**mrpl-39 (Mitochondrial Ribosomal Protein, Large) in Caenorhabditis elegans**

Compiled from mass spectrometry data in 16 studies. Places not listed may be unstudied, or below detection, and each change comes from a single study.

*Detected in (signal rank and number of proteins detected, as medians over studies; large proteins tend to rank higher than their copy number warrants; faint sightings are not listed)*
* whole animal — #1700 of 5000 (3 studies, 1300 to 2400)
* whole body — #1800 of 5200 (2 studies, 1300 to 2300)
* gonad — #1500 of 2500 (1 study)
* larva — #2000 of 3300 (1 study)
* whole organism — #2500 of 4500 (5 studies, 2300 to 3200)
* young adult — #2700 of 5200 (2 studies, 2600 to 2800)

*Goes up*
* whole daf-2(e1370) mutant Caenorhabditis elegans larvae | L3 larvae (exiting dauer) vs dauer larvae | 6× (n=3)
* whole adult C. elegans worms | day 5 vs day 1 of adulthood, wild type | 1.7× (n=4)

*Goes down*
* whole adult Caenorhabditis elegans worms fed E. coli HT115 | adult day 12 vs adult day 2, both control RNAi | 1.7× (n=5)